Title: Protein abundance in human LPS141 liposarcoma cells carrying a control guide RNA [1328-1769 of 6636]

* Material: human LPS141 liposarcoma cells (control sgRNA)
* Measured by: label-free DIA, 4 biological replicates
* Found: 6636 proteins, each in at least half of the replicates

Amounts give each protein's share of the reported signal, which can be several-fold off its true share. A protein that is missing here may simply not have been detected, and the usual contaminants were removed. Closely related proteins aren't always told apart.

Symbol	Protein name	Abundance (ppm)
MESD	LRP chaperone MESD	110
TNPO2	Transportin-2	110
HNRNPH2	Heterogeneous nuclear ribonucleoprotein H2	110
IDH3B	Isocitrate dehydrogenase [NAD] subunit beta, mitochondrial	110
ALDH9A1	4-trimethylaminobutyraldehyde dehydrogenase	110
RBM4	RNA-binding protein 4	110
SERPINB1	Leukocyte elastase inhibitor	110
CCN1	CCN family member 1	110
UBTF	Nucleolar transcription factor 1	110
CPVL	Probable serine carboxypeptidase CPVL	110
PGAM5	Serine/threonine-protein phosphatase PGAM5, mitochondrial	110
PDLIM7	PDZ and LIM domain protein 7	110
RBM25	RNA-binding protein 25	110
PGM2	Phosphopentomutase	110
UGGT1	UDP-glucose:glycoprotein glucosyltransferase 1	110
MOB4	MOB-like protein phocein	110
KLC2	Kinesin light chain 2	110
CPT1A	Carnitine O-palmitoyltransferase 1, liver isoform	110
SNRPC	U1 small nuclear ribonucleoprotein C	110
NUDT5	ADP-sugar pyrophosphatase	110
COPS5	COP9 signalosome complex subunit 5	110
LYAR	Cell growth-regulating nucleolar protein	110
ATXN10	Ataxin-10	110
DLAT	Dihydrolipoyllysine-residue acetyltransferase component of pyruvate dehydrogenase complex, mitochondrial	110
OCIAD2	OCIA domain-containing protein 2	110
ECPAS	Proteasome adapter and scaffold protein ECM29	110
TMEM214	Transmembrane protein 214	110
LSM7	U6 snRNA-associated Sm-like protein LSm7	110
COPS8	COP9 signalosome complex subunit 8	110
UBAP2L	Ubiquitin-associated protein 2-like	110
SLC25A4	ADP/ATP translocase 1	110
EIF5B	Eukaryotic translation initiation factor 5B	110
DNAJB11	DnaJ homolog subfamily B member 11	110
MTA2	Metastasis-associated protein MTA2	110
EPS8	Epidermal growth factor receptor kinase substrate 8	110
NPM3	Nucleoplasmin-3	110
EPHA2	Ephrin type-A receptor 2	110
AIFM1	Apoptosis-inducing factor 1, mitochondrial	110
DIABLO	Diablo IAP-binding mitochondrial protein	110
LUZP1	Leucine zipper protein 1	110
LMAN2	Vesicular integral-membrane protein VIP36	110
SNX3	Sorting nexin-3	100
TIMM13	Mitochondrial import inner membrane translocase subunit Tim13	100
RRS1	Ribosome biogenesis regulatory protein homolog	100
PITPNA	Phosphatidylinositol transfer protein alpha isoform	100
STK24	Serine/threonine-protein kinase 24	100
CBFB	Core-binding factor subunit beta	100
SRRT	Serrate RNA effector molecule homolog	100
AMPD2	AMP deaminase 2	100
KTN1	Kinectin	100
EGFR	Epidermal growth factor receptor	100
EEF1E1	Eukaryotic translation elongation factor 1 epsilon-1	100
SPAG9	C-Jun-amino-terminal kinase-interacting protein 4	100
CHCHD1	Small ribosomal subunit protein mS37	100
NCAPD2	Condensin complex subunit 1	100
PAPSS1	Bifunctional 3'-phosphoadenosine 5'-phosphosulfate synthase 1	100
MAGT1	Dolichyl-diphosphooligosaccharide--protein glycosyltransferase subunit MAGT1	100
NDUFS3	NADH dehydrogenase [ubiquinone] iron-sulfur protein 3, mitochondrial	100
KIF13B	Kinesin-like protein KIF13B	100
STX7	Syntaxin-7	100
FERMT2	Fermitin family homolog 2	100
CMAS	N-acylneuraminate cytidylyltransferase	100
ATOX1	Copper transport protein ATOX1	100
BNIP1	Vesicle transport protein SEC20	100
AFG3L2	Mitochondrial inner membrane m-AAA protease component AFG3L2	100
FKBP9	Peptidyl-prolyl cis-trans isomerase FKBP9	100
EIF2B1	Translation initiation factor eIF2B subunit alpha	100
TWF1	Twinfilin-1	100
EEFSEC	Selenocysteine-specific elongation factor	100
AGPS	Alkyldihydroxyacetonephosphate synthase, peroxisomal	100
PBDC1	Protein PBDC1	100
RAB27A	Ras-related protein Rab-27A	100
VAPB	Vesicle-associated membrane protein-associated protein B/C	100
DDX6	Probable ATP-dependent RNA helicase DDX6	100
GNA11	Guanine nucleotide-binding protein subunit alpha-11	100
ACTR1A	Alpha-centractin	100
CDKN2AIP	CDKN2A-interacting protein	100
CTSL	Procathepsin L	100
IGF2BP3	Insulin-like growth factor 2 mRNA-binding protein 3	100
LAMA5	Laminin subunit alpha-5	100
NNT	NAD(P) transhydrogenase, mitochondrial	100
DERL1	Derlin-1	100
NAA15	N-alpha-acetyltransferase 15, NatA auxiliary subunit	100
RDX	Radixin	100
USP39	Ubiquitin carboxyl-terminal hydrolase 39	100
GBE1	1,4-alpha-glucan-branching enzyme	100
CNPY2	Protein canopy homolog 2	100
RBBP7	Histone-binding protein RBBP7	100
PPP5C	Serine/threonine-protein phosphatase 5	100
BOLA2	BolA-like protein 2	100
PAK2	Serine/threonine-protein kinase PAK 2	100
ILK	Scaffold protein ILK	100
FLYWCH1	FLYWCH-type zinc finger-containing protein 1	100
MACROH2A2	Core histone macro-H2A.2	100
DPM1	Dolichol-phosphate mannosyltransferase subunit 1	100
SAR1B	Small COPII coat GTPase SAR1B	100
SEC11A	Signal peptidase complex catalytic subunit SEC11A	100
ISOC1	Isochorismatase domain-containing protein 1	100
WDR3	WD repeat-containing protein 3	100
HK2	Hexokinase-2	100
PARVA	Alpha-parvin	100
ESF1	ESF1 homolog	100
POLR2E	DNA-directed RNA polymerases I, II, and III subunit RPABC1	100
MRPS16	Small ribosomal subunit protein bS16m	100
AK3	GTP:AMP phosphotransferase AK3, mitochondrial	100
ACSL3	Fatty acid CoA ligase Acsl3	100
PRPF31	U4/U6 small nuclear ribonucleoprotein Prp31	99
RAB8B	Ras-related protein Rab-8B	99
TANGO6	Transport and Golgi organization protein 6 homolog	99
UBLCP1	Ubiquitin-like domain-containing CTD phosphatase 1	99
ULBP2	UL16-binding protein 2	99
TMEM184A	Transmembrane protein 184A	99
PSMD5	26S proteasome non-ATPase regulatory subunit 5	99
DNAJA3	DnaJ homolog subfamily A member 3, mitochondrial	99
B2M	Beta-2-microglobulin	99
POLE3	DNA polymerase epsilon subunit 3	99
GRN	Progranulin	99
NOLC1	Nucleolar and coiled-body phosphoprotein 1	98
CUL5	Cullin-5	98
NAA10	N-alpha-acetyltransferase 10	98
DIAPH1	Protein diaphanous homolog 1	98
LRRC57	Leucine-rich repeat-containing protein 57	98
DDI2	Protein DDI1 homolog 2	98
GLRX	Glutaredoxin-1	98
EIF2A	Eukaryotic translation initiation factor 2A	98
CD55	Complement decay-accelerating factor	98
MYO1C	Unconventional myosin-Ic	98
DLD	Dihydrolipoyl dehydrogenase, mitochondrial	98
PRKCA	Protein kinase C alpha type	98
RABGGTB	Geranylgeranyl transferase type-2 subunit beta	98
GRWD1	Glutamate-rich WD repeat-containing protein 1	98
MAP2K1	Dual specificity mitogen-activated protein kinase kinase 1	98
TPP2	Tripeptidyl-peptidase 2	97
ARPC1B	Actin-related protein 2/3 complex subunit 1B	97
CHORDC1	Cysteine and histidine-rich domain-containing protein 1	97
YIF1A	Protein YIF1A	97
HM13	Signal peptide peptidase	97
UBA6	Ubiquitin-like modifier-activating enzyme 6	97
GOLGA4	Golgin subfamily A member 4	97
TBL2	Transducin beta-like protein 2	97
TM9SF3	Transmembrane 9 superfamily member 3	97
SKIC8	Superkiller complex protein 8	97
POLR2H	DNA-directed RNA polymerases I, II, and III subunit RPABC3	97
NCLN	BOS complex subunit NCLN	97
RDH11	Retinol dehydrogenase 11	97
NCEH1	Neutral cholesterol ester hydrolase 1	97
DNAJC10	DnaJ homolog subfamily C member 10	96
ERLIN1	Erlin-1	96
ATP5IF1	ATPase inhibitor, mitochondrial	96
NUMB	Protein numb homolog	96
COX7A2	Cytochrome c oxidase subunit 7A2, mitochondrial	96
SEC31A	Protein transport protein Sec31A	96
LZIC	Protein LZIC	96
NRAS	GTPase NRas	95
LYPLA2	Acyl-protein thioesterase 2	95
AAMP	Angio-associated migratory cell protein	95
PGM3	Phosphoacetylglucosamine mutase	95
ME1	NADP-dependent malic enzyme	95
RAD21	Double-strand-break repair protein rad21 homolog	95
SNX5	Sorting nexin-5	95
SRBD1	S1 RNA-binding domain-containing protein 1	95
UQCRQ	Cytochrome b-c1 complex subunit 8	95
RANBP3	Ran-binding protein 3	95
CHMP3	Charged multivesicular body protein 3	95
SRSF2	Serine/arginine-rich splicing factor 2	95
SSR3	Translocon-associated protein subunit gamma	95
TUBB2A	Tubulin beta-2A chain	95
RAB3A	Ras-related protein Rab-3A	95
ISG15	Ubiquitin-like protein ISG15	95
RRM1	Ribonucleoside-diphosphate reductase large subunit	95
PPID	Peptidyl-prolyl cis-trans isomerase D	95
RPL26L1	Ribosomal protein uL24-like	94
NCAPG	Condensin complex subunit 3	94
PMPCA	Mitochondrial-processing peptidase subunit alpha	94
AFDN	Afadin	94
SMU1	WD40 repeat-containing protein SMU1	94
NAXE	NAD(P)H-hydrate epimerase	94
SLC16A1	Monocarboxylate transporter 1	94
CREB1/ATF1	Cyclic AMP-responsive element-binding protein 1	94
GNB4	Guanine nucleotide-binding protein subunit beta-4	94
GLS	Glutaminase kidney isoform, mitochondrial	94
LRRC47	Leucine-rich repeat-containing protein 47	94
PPP1R7	Protein phosphatase 1 regulatory subunit 7	93
PLEKHA5	Pleckstrin homology domain-containing family A member 5	93
ATP6V1G1	V-type proton ATPase subunit G 1	93
NSDHL	Sterol-4-alpha-carboxylate 3-dehydrogenase, decarboxylating	93
CARS2	Probable cysteine--tRNA ligase, mitochondrial	93
MAP3K20	Mitogen-activated protein kinase kinase kinase 20	93
PES1	Pescadillo homolog	93
RHOG	Rho-related GTP-binding protein RhoG	93
NAPG	Gamma-soluble NSF attachment protein	93
TMEM205	Transmembrane protein 205	93
NDRG1	Protein NDRG1	93
COLGALT2	Procollagen galactosyltransferase 2	93
WDR36	WD repeat-containing protein 36	93
IVD	Isovaleryl-CoA dehydrogenase, mitochondrial	93
DDX42	ATP-dependent RNA helicase DDX42	93
TCERG1	Transcription elongation regulator 1	93
GATD3	Glutamine amidotransferase-like class 1 domain-containing protein 3, mitochondrial	93
ZMPSTE24	CAAX prenyl protease 1 homolog	93
DDRGK1	DDRGK domain-containing protein 1	92
NDUFAF3	NADH dehydrogenase [ubiquinone] 1 alpha subcomplex assembly factor 3	92
UTP15	U3 small nucleolar RNA-associated protein 15 homolog	92
SUMO2	Small ubiquitin-related modifier 2	92
UPP1	Uridine phosphorylase 1	92
PPAT	Amidophosphoribosyltransferase	92
SMC6	Structural maintenance of chromosomes protein 6	92
PRRC2C	Protein PRRC2C	92
CELF1	CUGBP Elav-like family member 1	92
AP3S1	AP-3 complex subunit sigma-1	92
ACAA1	3-ketoacyl-CoA thiolase, peroxisomal	92
NCBP2	Nuclear cap-binding protein subunit 2	92
GCC2	GRIP and coiled-coil domain-containing protein 2	92
RAD51AP1	RAD51-associated protein 1	92
ABHD10	Palmitoyl-protein thioesterase ABHD10, mitochondrial	91
ACIN1	Apoptotic chromatin condensation inducer in the nucleus	91
ARPP19	cAMP-regulated phosphoprotein 19	91
ARHGAP1	Rho GTPase-activating protein 1	91
CA8	Carbonic anhydrase-related protein	91
NAMPT	Nicotinamide phosphoribosyltransferase	91
NRDC	Nardilysin	91
PNPT1	Polyribonucleotide nucleotidyltransferase 1, mitochondrial	91
CLCC1	Chloride channel CLIC-like protein 1	91
PSPC1	Paraspeckle component 1	91
FAM50A	Protein FAM50A	91
SHMT1	Serine hydroxymethyltransferase, cytosolic	91
TSG101	Tumor susceptibility gene 101 protein	90
TIPRL	TIP41-like protein	90
IPO4	Importin-4	90
HIBADH	3-hydroxyisobutyrate dehydrogenase, mitochondrial	90
DAB2	Disabled homolog 2	90
ERI1	3'-5' exoribonuclease 1	90
CCAR1	Cell division cycle and apoptosis regulator protein 1	90
STOM	Stomatin	90
GLG1	Golgi apparatus protein 1	90
ESYT1	Extended synaptotagmin-1	90
DNAJC3	DnaJ homolog subfamily C member 3	90
KDM2A	Lysine-specific demethylase 2A	90
GRPEL1	GrpE protein homolog 1, mitochondrial	89
ALDH1A3	Retinaldehyde dehydrogenase 3	89
GBP1	Guanylate-binding protein 1	89
PSPH	Phosphoserine phosphatase	89
XRN2	5'-3' exoribonuclease 2	89
BTF3L4	Transcription factor BTF3 homolog 4	89
STX12	Syntaxin-12	89
BCL7A/BCL7C	B-cell CLL/lymphoma 7 protein family member A	89
CCS	Copper chaperone for superoxide dismutase	89
CDC5L	Cell division cycle 5-like protein	89
NFAT5	Nuclear factor of activated T-cells 5	89
TRIM25	E3 ubiquitin/ISG15 ligase TRIM25	89
RIN1	Ras and Rab interactor 1	89
AXL	Tyrosine-protein kinase receptor UFO	89
EMC1	ER membrane protein complex subunit 1	88
NUTF2	Nuclear transport factor 2	88
PANK4	4'-phosphopantetheine phosphatase	88
LAMB1	Laminin subunit beta-1	88
PLAUR	Urokinase plasminogen activator surface receptor	88
THEM6	Protein THEM6	88
KLC1	Kinesin light chain 1	88
CAST	Calpastatin	88
CCDC59	Thyroid transcription factor 1-associated protein 26	88
NOMO1	BOS complex subunit NOMO1	88
CFAP20	Cilia- and flagella-associated protein 20	88
UQCRB	Cytochrome b-c1 complex subunit 7	88
MICOS10	MICOS complex subunit MIC10	88
CIAPIN1	Anamorsin	88
CISD2	CDGSH iron-sulfur domain-containing protein 2	88
CHMP1A	Charged multivesicular body protein 1a	87
RFC2	Replication factor C subunit 2	87
ZW10	Centromere/kinetochore protein zw10 homolog	87
PFDN4	Prefoldin subunit 4	87
CACNA1E	Voltage-dependent R-type calcium channel subunit alpha-1E	87
COX6B1	Cytochrome c oxidase subunit 6B1	87
RBM12	RNA-binding protein 12	87
ARHGEF1	Rho guanine nucleotide exchange factor 1	87
GGCT	Gamma-glutamylcyclotransferase	87
NMD3	60S ribosomal export protein NMD3	87
ADK	Adenosine kinase	87
ANKRD30B	Ankyrin repeat domain-containing protein 30B	87
ADAM10	Disintegrin and metalloproteinase domain-containing protein 10	87
NOP16	Nucleolar protein 16	87
UBQLN2	Ubiquilin-2	87
SSR4	Translocon-associated protein subunit delta	87
CHMP1B	Charged multivesicular body protein 1b	86
STK25	Serine/threonine-protein kinase 25	86
ATP2B1/ATP2B4	Plasma membrane calcium-transporting ATPase 1	86
ASNS	Asparagine synthetase [glutamine-hydrolyzing]	86
VKORC1	Vitamin K epoxide reductase complex subunit 1	86
UBE3A	Ubiquitin-protein ligase E3A	86
MSH3	DNA mismatch repair protein Msh3	86
NAA50	N-alpha-acetyltransferase 50	86
RPRD1B	Regulation of nuclear pre-mRNA domain-containing protein 1B	86
TMCO1	Calcium load-activated calcium channel	86
ALDH16A1	Aldehyde dehydrogenase family 16 member A1	85
SART1	U4/U6.U5 tri-snRNP-associated protein 1	85
CDK11B	Cyclin-dependent kinase 11B	85
CLPTM1	Putative lipid scramblase CLPTM1	85
G3BP2	Ras GTPase-activating protein-binding protein 2	84
ARF5	ADP-ribosylation factor 5	84
RER1	Protein RER1	84
PPFIBP1	Liprin-beta-1	84
CTBP2/CTBP1	C-terminal-binding protein 2	84
RALA	Ras-related protein Ral-A	84
ROMO1	Reactive oxygen species modulator 1	84
LUC7L2	Putative RNA-binding protein Luc7-like 2	84
VPS29	Vacuolar protein sorting-associated protein 29	84
DSG2	Desmoglein-2	84
DDX19A	ATP-dependent RNA helicase DDX19A	84
LAP3	Cytosol aminopeptidase	84
CCDC9B	Coiled-coil domain-containing protein 9B	84
NDRG3	Protein NDRG3	84
GALK1	Galactokinase	84
HSD17B11	Estradiol 17-beta-dehydrogenase 11	84
IDH2	Isocitrate dehydrogenase [NADP], mitochondrial	83
CWC22	Pre-mRNA-splicing factor CWC22 homolog	83
HMGCS1	Hydroxymethylglutaryl-CoA synthase, cytoplasmic	83
PRPSAP2/PRPSAP1	Phosphoribosyl pyrophosphate synthase-associated protein 2	83
MOGS	Mannosyl-oligosaccharide glucosidase	83
PLOD3	Multifunctional procollagen lysine hydroxylase and glycosyltransferase LH3	83
RBMS2	RNA-binding motif, single-stranded-interacting protein 2	83
FAF1	FAS-associated factor 1	83
GFM1	Elongation factor G, mitochondrial	83
LANCL2	LanC-like protein 2	83
NUCB1	Nucleobindin-1	83
LRRC40	Leucine-rich repeat-containing protein 40	83
SAFB2	Scaffold attachment factor B2	83
ANXA4	Annexin A4	83
MYO5B	Unconventional myosin-Vb	83
WASF2	Actin-binding protein WASF2	83
MAP2K2	Dual specificity mitogen-activated protein kinase kinase 2	82
SRP72	Signal recognition particle subunit SRP72	82
TOMM20	Mitochondrial import receptor subunit TOM20 homolog	82
RO60	RNA-binding protein RO60	82
FLOT1	Flotillin-1	82
OCLN	Occludin	82
GNE	Bifunctional UDP-N-acetylglucosamine 2-epimerase/N-acetylmannosamine kinase	82
FAH	Fumarylacetoacetase	82
PURA	Transcriptional activator protein Pur-alpha	82
BPNT2	Golgi-resident adenosine 3',5'-bisphosphate 3'-phosphatase	82
GALE	UDP-glucose 4-epimerase	82
ERLIN2	Erlin-2	82
BOP1	Ribosome biogenesis protein BOP1	82
SRSF5	Serine/arginine-rich splicing factor 5	82
SUCLA2	Succinate--CoA ligase [ADP-forming] subunit beta, mitochondrial	82
WDTC1	WD and tetratricopeptide repeats protein 1	82
NUP37	Nucleoporin Nup37	81
ACAD9	Complex I assembly factor ACAD9, mitochondrial	81
CHMP2A	Charged multivesicular body protein 2a	81
ARL6IP5	PRA1 family protein 3	81
NUP133	Nuclear pore complex protein Nup133	81
EXOSC2	Exosome complex component RRP4	81
UBE2O	(E3-independent) E2 ubiquitin-conjugating enzyme	81
PIN4	Peptidyl-prolyl cis-trans isomerase NIMA-interacting 4	81
SUMF2	Inactive C-alpha-formylglycine-generating enzyme 2	81
AK1	Adenylate kinase isoenzyme 1	81
RFX5	DNA-binding protein RFX5	81
LAS1L	Ribosomal biogenesis protein LAS1L	81
IWS1	Protein IWS1 homolog	81
XPOT	Exportin-T	81
XPO7	Exportin-7	80
RANBP2	E3 SUMO-protein ligase RanBP2	80
TOMM34	Mitochondrial import receptor subunit TOM34	80
NUP85	Nuclear pore complex protein Nup85	80
TPD52	Tumor protein D52	80
PDCD11	Protein RRP5 homolog	80
LBR	Delta(14)-sterol reductase LBR	80
SMARCE1	SWI/SNF-related matrix-associated actin-dependent regulator of chromatin subfamily E member 1	80
PLEKHA2	Pleckstrin homology domain-containing family A member 2	80
MYCBP	c-Myc-binding protein	80
C11orf68	UPF0696 protein C11orf68	80
DDX27	Probable ATP-dependent RNA helicase DDX27	80
NECAP1	Adaptin ear-binding coat-associated protein 1	80
NUSAP1	Nucleolar and spindle-associated protein 1	79
PRPF40A	Pre-mRNA-processing factor 40 homolog A	79
CSTF2/CSTF2T	Cleavage stimulation factor subunit 2	79
TSR1	Pre-rRNA-processing protein TSR1 homolog	79
GMPR2	GMP reductase 2	79
AP3D1	AP-3 complex subunit delta-1	79
FRG1	Protein FRG1	79
SYNM	Synemin	79
IST1	IST1 homolog	79
ACAP2	Arf-GAP with coiled-coil, ANK repeat and PH domain-containing protein 2	79
MAP3K19	Mitogen-activated protein kinase kinase kinase 19	79
GNS	N-acetylglucosamine-6-sulfatase	78
RIC8B	Chaperone Ric-8B	78
RMDN3	Regulator of microtubule dynamics protein 3	78
TTLL12	Tubulin--tyrosine ligase-like protein 12	78
H2BC26	Histone H2B type 3-B	78
PLSCR1	Phospholipid scramblase 1	78
MFAP1	Microfibrillar-associated protein 1	78
ADI1	Acireductone dioxygenase	78
PLCH1	1-phosphatidylinositol 4,5-bisphosphate phosphodiesterase eta-1	78
PDCD4	Programmed cell death protein 4	78
LRPAP1	Alpha-2-macroglobulin receptor-associated protein	78
MTREX	Exosome RNA helicase MTR4	78
NAT10	RNA cytidine acetyltransferase	78
SNX6	Sorting nexin-6	78
SF3B5	Splicing factor 3B subunit 5	78
THOP1	Thimet oligopeptidase	78
UBR4	E3 ubiquitin-protein ligase UBR4	78
CCN2	CCN family member 2	78
RAB3B/RAB3C	Ras-related protein Rab-3B	78
TAPBP	Tapasin	77
CDK6	Cyclin-dependent kinase 6	77
HEXIM1	Protein HEXIM1	77
CCDC144CP	Putative coiled-coil domain-containing protein 144C	77
RBM17	Splicing factor 45	77
UBE2S	Ubiquitin-conjugating enzyme E2 S	77
KPNA3	Importin subunit alpha-4	77
RDH14	Retinol dehydrogenase 14	77
UBXN6	UBX domain-containing protein 6	77
SRPK1	SRSF protein kinase 1	77
AK4	Adenylate kinase 4, mitochondrial	77
RBFOX2/RBFOX1	RNA binding protein fox-1 homolog 2	77
HSPA4L	Heat shock 70 kDa protein 4L	77
AP1M1/AP1M2	AP-1 complex subunit mu-1	77
ABCD3	ATP-binding cassette sub-family D member 3	77
NIBAN1	Protein Niban 1	77
DNAJC7	DnaJ homolog subfamily C member 7	77
ENSA	Alpha-endosulfine	77
NCAPH	Condensin complex subunit 2	77
AHCYL1	S-adenosylhomocysteine hydrolase-like protein 1	76
CDIPT	CDP-diacylglycerol--inositol 3-phosphatidyltransferase	76
DDX46	Probable ATP-dependent RNA helicase DDX46	76
AKR1B10	Aldo-keto reductase family 1 member B10	76
PFAS	Phosphoribosylformylglycinamidine synthase	76
CARM1	Histone-arginine methyltransferase CARM1	76
ECE1	Endothelin-converting enzyme 1	76
PEA15	Astrocytic phosphoprotein PEA-15	76
TBCD	Tubulin-specific chaperone D	76
AGFG1	Arf-GAP domain and FG repeat-containing protein 1	76
CUL2	Cullin-2	76
AKT1	RAC-alpha serine/threonine-protein kinase	76
UFC1	Ubiquitin-fold modifier-conjugating enzyme 1	76
PPP6R3	Serine/threonine-protein phosphatase 6 regulatory subunit 3	76
VAMP7	Vesicle-associated membrane protein 7	76
GSK3B	Glycogen synthase kinase-3 beta	75
CHMP2B	Charged multivesicular body protein 2b	75
CHP1	Calcineurin B homologous protein 1	75
SEC62	Translocation protein SEC62	75
HMGN5	High mobility group nucleosome-binding domain-containing protein 5	75
NUP205	Nuclear pore complex protein Nup205	75